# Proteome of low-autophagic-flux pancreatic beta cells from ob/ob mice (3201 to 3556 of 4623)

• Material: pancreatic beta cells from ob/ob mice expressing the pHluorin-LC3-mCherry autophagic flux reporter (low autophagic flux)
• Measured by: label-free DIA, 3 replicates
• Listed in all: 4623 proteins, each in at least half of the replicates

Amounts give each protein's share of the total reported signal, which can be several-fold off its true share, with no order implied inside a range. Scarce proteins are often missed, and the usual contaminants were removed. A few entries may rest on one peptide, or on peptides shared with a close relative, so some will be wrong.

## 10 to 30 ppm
• Aaas
• Abhd12
• Abi2/Abi1
• Acacb/Acaca
• Acp2
• Adgrg1
• Afg1l
• Agap3
• Agk
• Aifm2
• Akap10
• Alg14
• Alg8
• Amfr
• Ankrd44
• AP2S1
• Arhgap5
• Arid1a
• Arih2
• Arl6
• Asah2
• Ate1
• Atg16l1
• Atg4b
• Atg7
• Atp2b2
• Atp6v1d
• Atpaf2
• Bcs1l
• BUD31
• Bysl
• Capn7
• Card19
• Casp6
• Cast
• Castor2
• Cavin1
• Ccdc186
• Ccdc92
• Cd2bp2
• Cd44
• Cda
• CDH13
• Cdkal1
• Cdkn2aip
• CELF3
• CFB
• Chchd2
• Chlsn
• Chmp1a
• Cldn3
• Cnbp
• Cnot9
• Cnpy4
• Col6a1
• Commd6
• Coro1a
• Cox5a
• Cpne1
• Cpsf7
• CREB1
• Crip1
• Csgalnact2
• CSK
• Ctbs
• Ctsf
• Cul4a
• Cyb561
• Cyb5r1
• D17h6s53e
• Dbr1
• Dcaf1
• Dcun1d2
• Ddx31
• Ddx56
• Degs1
• Dip2b
• Dis3
• Dmac2l
• Dmxl1
• Dnajb2
• Dnajc5
• Dync2h1
• Ebp
• EIF1AY/EIF1AX
• Elac2
• Elapor2
• Elob
• Elp4
• Elp5
• Emc3
• Emg1
• Eml3
• Enpp5
• Eps8
• Exoc2
• Exosc4
• Exosc8
• Fam135a
• Fam169a
• Fam234b
• Fam83h
• FAR1
• Fbp1
• Fbxl16
• Fbxo4
• Fhip2a
• Fhl1
• Fibp
• Filip1
• FLNC
• Fmo5
• FSTL1
• Fto
• Fuca2
• FUNDC2
• Fyco1
• Galnt7
• GAS2
• Gltp
• Gmpr2
• Gpr158
• Gprasp1
• GRK2
• Grn
• Gtf2f1
• Gtf3c5
• Hap1
• Hars2
• Hdac2
• Hddc2
• Hdhd5
• Hnmt
• HRAS
• Hspa14
• Htra2
• Ift70a1
• Igf1
• Ilvbl
• Inpp4a
• Inppl1
• Insrr
• Ints1
• Irak1
• IRF6
• Isy1
• Itgav
• Ivns1abp
• JMJD6
• Jtb
• KHDRBS3
• KIF3B
• Kpna2
• Larp7
• Limch1
• LIN7A/LIN7C
• Llgl2
• LRP1
• Lxn
• Lyar
• Marchf5
• Mcfd2
• MCM4
• ME3
• Med6
• Mmab
• MOB1B/MOB1A
• Mrpl18
• MRPL3
• Mrpl41
• Mrpl44
• Mrps22
• Mrps23
• Mrps34
• Mtm1
• Mtor
• Mycbp2
• Myo3b
• NAA20
• Nat10
• Ndel1
• Ndufaf2
• Ndufaf3
• Neil2
• Nelfe
• NF1
• NFIC/NFIA
• Nid1
• NKX6-1
• Nmnat1
• Nmt2
• NOL3
• NOVA1
• Npc1
• Npdc1
• Nptxr
• Nr3c1
• Nrbp1
• Nsd3
• Ntaq1
• Nudt16/Nudt16l1
• Nudt16l1
• Nufip2
• Nup133
• OGA
• Osbpl10
• Osbpl3
• Otud6b
• Otulin
• Ovca2
• Paf1
• Pak4
• Parp12
• Paxbp1
• Pcmtd1
• Pcyt2
• Pde8a
• Pdlim7
• Pex11b
• Phospho2
• Phykpl
• Pik3c3
• Pitpnm1
• Pitpnm2
• Plcxd3
• Plgrkt
• Plin3
• Plod1
• Plpp6
• Polb
• Poldip3
• Ppif
• PPIL4
• Ppm1e
• Ppp1r37
• Ppp2ca
• Ppp4r2
• Ppwd1
• PRKD1/PRKD2
• Prrc2b
• PSME3
• Ptcd3
• Ptk2
• Ptpn2
• Ptrh2
• Pum2
• Pxk
• Protein Njmu-R1 (Q9CYI0)
• Rab28
• Rab3ip
• Rabep1
• Rabgap1
• Ramac
• Rapgef4
• RBFOX2/RBFOX1
• Rbm15
• Rbm17
• Rbm27
• Rbsn
• Rcn3
• Rdh11
• Rdh13
• Rflna
• Rhot2
• Rhpn2
• Rimbp2
• Rp2
• Rpl21
• Rptor
• Rrm1
• Rsl1d1
• Rtf1
• Scpep1
• Selenbp1/Selenbp2
• Selenos
• Sh3bgrl2
• Sipa1l3
• Skt
• Slc25a51
• Slc35a1
• Slc35b4
• Slc4a10
• Slc9a7
• Slmap
• Smad1/Smad2
• Smarcd2
• Smpd1
• Snx7
• Spast
• Srd5a3
• Stard3nl
• Stk3
• Strn4
• Stx16
• Stxbp3
• Sun1
• Sypl1
• Tab1
• Tacc2
• Tapt1
• Tbc1d13
• Tcf25
• Tcn2
• Tcp11l1
• Tecr
• Tfb1m
• Tfip11
• Thada
• Them6
• Thoc1
• THOC7
• Thtpa
• TMEM11
• Tmem160
• Tmem168
• Tmem19
• Tnrc6b
• Tns3
• Toe1
• Tomm20
• TOMM40L
• Tor1a
• Tor1b
• TP53I11
• TP53RK
• Traf3
• Trir
• Trmt61a
• TSPAN7
• Ttc1
• U2AF1
• Ube2j1
• Ubxn4
• Uchl1
• UQCR11
• Uri1
• Usp16
• Utp15
• Utp18
• Vps28
• Vps8
• Vrk1
• Wars2
• Washc3
• Washc5
• Wdr26
• Wdr37
• Wdr6
• Wdr91
• Wipf2
• Wrnip1
• Wtap
• Xpnpep3
• Xrn1
• Zc3h18
• Zcchc8